**cobT (Nicotinate-nucleotide--dimethylbenzimidazole phosphoribosyltransferase) in Escherichia coli [P36562]**

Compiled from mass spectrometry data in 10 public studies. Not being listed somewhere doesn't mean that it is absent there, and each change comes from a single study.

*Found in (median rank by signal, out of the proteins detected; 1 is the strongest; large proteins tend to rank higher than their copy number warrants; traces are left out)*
- cultured cells; no. 1500 of 2300 (5 studies, 1200 to 1900)

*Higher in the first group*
- hfq deletion vs wild type, in Escherichia coli K-12 MG1655 cells grown in Gutnick minimal medium and nitrogen-starved for 24 h: 1.5x (n=3)
- nitroxoline-resistant mutant M7 vs wild type, in Escherichia coli ATCC 25922 grown to early stationary phase in Mueller-Hinton broth: 1.6x (n=4)
- stationary phase (22 h) vs exponential phase (3 h), in Escherichia coli BLR(DE3) cells grown in Luria Bertani broth: 13x (n=5)

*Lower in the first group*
- editing-deficient IleRS vs wild-type IleRS, both with clpB deletion and norvaline added, in Escherichia coli K-12 cells: 1.5x (n=4)
- valine added vs no addition, editing-deficient IleRS with clpB deletion, in Escherichia coli K-12 cells: 1.8x (n=4)
- norvaline added vs no addition, editing-deficient IleRS with clpB deletion, in Escherichia coli K-12 cells: 1.6x (n=4)
- valine added vs no addition, editing-deficient IleRS, in Escherichia coli K-12 cells: 2.1x (n=4)
- norvaline added vs no addition, editing-deficient IleRS, in Escherichia coli K-12 cells: 2.1x (n=4)
- lon E240K suppressor vs rnpA49 parent, both at 30 C, in Escherichia coli K-12 MG1655 cultures: 1.3x (n=2)